Chlamydomonas reinhardtii Uncharacterized protein (CHLRE_08g360950v5)

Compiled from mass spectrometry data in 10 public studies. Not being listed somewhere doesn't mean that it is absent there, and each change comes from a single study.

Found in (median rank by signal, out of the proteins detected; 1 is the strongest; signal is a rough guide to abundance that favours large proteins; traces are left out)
* cultured cells	rank 1600 of 2700 (7 studies, 810 to 3100)

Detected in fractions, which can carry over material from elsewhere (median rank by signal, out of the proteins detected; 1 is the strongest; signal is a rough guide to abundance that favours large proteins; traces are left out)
* thylakoids, BN-PAGE gel region	rank 170 of 820 (1 study)

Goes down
* Chlamydomonas reinhardtii cells grown photoautotrophically in TP medium (strains CC-124, CC-125 and CC-4375 IFT46::YFP) | high light for 24 h vs normal light | quantified only in normal light (n=12)

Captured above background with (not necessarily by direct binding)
* anti-HA pull-downs of plastid ribosomes (uL5c-HA) from Chlamydomonas reinhardtii CC-1690 cells vs anti-HA pull-downs from Chlamydomonas reinhardtii CC-1690 cells without HA-tagged protein | uL5c-HA pull-down vs untagged control, both after 180 min at 40 °C | quantified only in L5-HA 180 min heat (n=3)